**Selected metabolites in stool of healthy adult men (GC-TOF MS)**

Stool was collected from healthy adult men who were not taking metformin and analysed by gas chromatography–time-of-flight mass spectrometry. The study asks how metformin, a first-line oral drug for type 2 diabetes, changes the gut microbiota and the metabolites they produce. These samples serve as the untreated reference.

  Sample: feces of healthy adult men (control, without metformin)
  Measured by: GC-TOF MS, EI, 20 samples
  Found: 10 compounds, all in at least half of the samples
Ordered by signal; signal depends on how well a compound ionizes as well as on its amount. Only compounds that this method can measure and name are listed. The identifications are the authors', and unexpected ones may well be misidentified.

  Glucose
  Isoleucine
  Glycolic acid
  4-(Dimethylamino)butanoic acid
  Pipecolic acid
  Fructose
  Serine
  Phenylalanine
  Glyceric acid
  Palmitoleic acid